Negative-ion metabolite changes in sodium nitroprusside-treated versus water-treated apricot fruit after 8 days at 25 °C

Apricots of the cultivar 'Chuanzhihong' were dipped for 10 minutes in 0.2 mmol/L sodium nitroprusside, a compound that releases nitric oxide, or in water. Both groups were stored for 8 days at 25 °C and 80% humidity before sampling. Nitric oxide treatment is used to slow postharvest ripening and senescence. Metabolites were measured with a widely targeted negative-mode LC-MS/MS panel.

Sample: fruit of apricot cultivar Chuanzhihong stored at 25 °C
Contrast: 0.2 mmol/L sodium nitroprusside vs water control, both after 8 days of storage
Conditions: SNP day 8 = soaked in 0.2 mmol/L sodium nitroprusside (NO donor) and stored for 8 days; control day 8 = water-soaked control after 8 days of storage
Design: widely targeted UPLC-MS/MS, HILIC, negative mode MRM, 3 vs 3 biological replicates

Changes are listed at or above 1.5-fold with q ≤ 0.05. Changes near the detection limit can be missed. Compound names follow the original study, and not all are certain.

Of 721 compounds tested, none was higher and 1 lower in “SNP day 8” than in “control day 8”.

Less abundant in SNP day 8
name	fold	consistent_replicates
Glucosyl 2-hydroxy-4-methylpentanoic acid	2×	3/3

Glucosyl 2-hydroxy-4-methylpentanoic acid is about two-fold lower in the treated fruit.